# At3g61260 (Uncharacterized protein At3g61260), Arabidopsis thaliana

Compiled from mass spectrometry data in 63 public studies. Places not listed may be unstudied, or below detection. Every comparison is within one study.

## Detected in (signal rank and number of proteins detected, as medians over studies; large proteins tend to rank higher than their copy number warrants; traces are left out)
  whole plant — #590 of 4800 (4 studies, 270 to 2700)
  root — #800 of 5500 (6 studies, 260 to 3000)
  shoot — #780 of 5200 (4 studies, 330 to 3300)
  leaf — #620 of 2500 (15 studies, middle half 360 to 920)
  rosette — #830 of 3800 (3 studies, 420 to 1800)
  seedling — #900 of 4200 (12 studies, middle half 620 to 1200)
  dry seed — #780 of 2800 (1 study)
  leaf epidermis (Arabidopsis thaliana with Fusarium graminearum) — #900 of 3600 (1 study)
  leaf epidermis — #910 of 3700 (1 study)
  seed — #1300 of 4400 (2 studies, 580 to 2100)
  cultured cells — #2400 of 5100 (2 studies, 920 to 3900)

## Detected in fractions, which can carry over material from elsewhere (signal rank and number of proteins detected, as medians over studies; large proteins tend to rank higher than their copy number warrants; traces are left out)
  leaf, membranes — #90 of 2000 (2 studies, 55 to 120)
  leaf, endogenous peptides — #47 of 180 (1 study)
  leaf, Golgi apparatus — #100 of 730 (1 study)
  cultured cells, clathrin-coated vesicles — #270 of 3400 (1 study)
  root, plasma membrane — #450 of 4800 (1 study)
  chloroplasts — #570 of 3700 (1 study)
  leaf apoplast, apoplastic fluid (Arabidopsis thaliana with Albugo laibachii) — #600 of 2000 (1 study)
  inflorescence, nuclei-enriched extract — #850 of 3200 (1 study)
  seed, polysomes — #1200 of 5300 (1 study)
  seed, monosomes — #1500 of 6300 (1 study)

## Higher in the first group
  leaves of hydroponically grown Arabidopsis thaliana plants carrying dexamethasone-inducible HvCKX2 (DEX:CKX) | cold (5 °C, 7 days) in the dark vs 20 °C at standard light, both with dexamethasone | 2.9×
  seeds of Arabidopsis thaliana accession Cvi-0 vs seeds of Arabidopsis thaliana accession Col-0 | Cvi-0 vs Col-0, imbibed seeds, monosomal fraction | 3× (n=3)
  seeds of Arabidopsis thaliana accession Cvi-0 vs seeds of Arabidopsis thaliana accession Col-0 | Cvi-0 vs Col-0, imbibed seeds, polysomal fraction | 2.9× (n=3)
  Arabidopsis thaliana cell suspension cultures | light-grown vs dark-grown | 2.7× (n=4)
  Arabidopsis thaliana Col-0 plants | carbon starvation vs control with carbon | 2.5× (n=4)
  Arabidopsis thaliana plants | carbon starvation vs control with carbon, in atg5 knockout | 1.6× (n=4)
  Arabidopsis thaliana plants | carbon starvation vs control with carbon, in atg7 knockout | 1.6× (n=4)
  Arabidopsis thaliana plants | carbon starvation vs control with carbon, in atg8 nine-gene mutant | 1.8× (n=4)

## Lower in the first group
  Arabidopsis thaliana suspension cell cultures | phosphite vs phosphate-starved | 1.6× (n=4)
  leaves of mature rosette of Arabidopsis thaliana | ciaf1-1 mutant vs wild type Col-0 | 1.5× (n=2)
  leaves of 28-day-old Arabidopsis thaliana plants | pNHP1 line vs wild type | 1.9× (n=3)
  leaves of 28-day-old Arabidopsis thaliana plants | pNHP2 line vs wild type | 1.9× (n=3)
  seeds of Arabidopsis thaliana accession Col-0 | imbibed (48 h) vs after-ripened seeds, monosomal fraction | 6.2× (n=3)
  whole Arabidopsis thaliana plants | var1-1 mutant vs wild type, under cold stress at 12 °C | 4.6× (n=3)

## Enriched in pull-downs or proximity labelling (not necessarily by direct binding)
  streptavidin pull-downs from roots of Arabidopsis thaliana seedlings fed biotin | CASP1-TurboID vs cytosolic TurboID | 180× (n=3)
  streptavidin pull-downs from 5-day-old Arabidopsis thaliana whole seedlings | TurboID-YFP-LTI6b pull-down vs no-bait background control, in Col-0 | quantified only in Col-0 LTI6b bait (n=3)
  streptavidin pull-downs from biotin-treated Col-0 seedlings expressing TurboID-YFP-LTI6b vs streptavidin pull-downs from biotin-treated Col-0 seedlings without TurboID construct | TurboID-YFP-LTI6b pull-down vs untagged Col-0 background | quantified only in LTI6b in Col-0 (n=3)
  streptavidin pull-downs from biotin-treated rhm1-1 mutant seedlings expressing TurboID-YFP-LTI6b vs streptavidin pull-downs from biotin-treated rhm1-1 mutant seedlings without TurboID construct | TurboID-YFP-LTI6b pull-down vs untagged rhm1-1 background | quantified only in LTI6b in rhm1-1 (n=3)
  streptavidin pull-downs of biotinylated proteins from five-day-old Arabidopsis thaliana seedlings | TurboID-YFP-REM1.2 vs Col-0 without TurboID, both in control medium | quantified only in REM1.2 control (n=3)
  streptavidin pull-downs of biotinylated proteins from five-day-old Arabidopsis thaliana seedlings | TurboID-YFP-REM1.2 vs Col-0 without TurboID, both in 0.5 M sorbitol for 15 min | quantified only in REM1.2 sorbitol (n=3)
  streptavidin pull-downs from 7-day-old Arabidopsis thaliana seedlings expressing TurboID-Venus-ROP6 vs streptavidin pull-downs from 7-day-old Arabidopsis thaliana seedlings expressing TurboID-YFP | TurboID-ROP6 pull-down vs TurboID-YFP alone, both mock-treated | 4.5× (n=3)
  streptavidin pull-downs from 7-day-old Arabidopsis thaliana seedlings expressing TurboID-Venus-ROP6 vs streptavidin pull-downs from 7-day-old Arabidopsis thaliana seedlings expressing TurboID-YFP | TurboID-ROP6 pull-down vs TurboID-YFP alone, both IAA-treated | 12× (n=3)

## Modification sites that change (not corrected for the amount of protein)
  K171 ubiquitination (K-ε-GG) (Q9M2D8): 10-day-old Arabidopsis thaliana seedlings | dexamethasone (10 µM, 6 h, VND7 induction) vs mock, in VND7-VP16-GR line | 1.8× higher (n=4)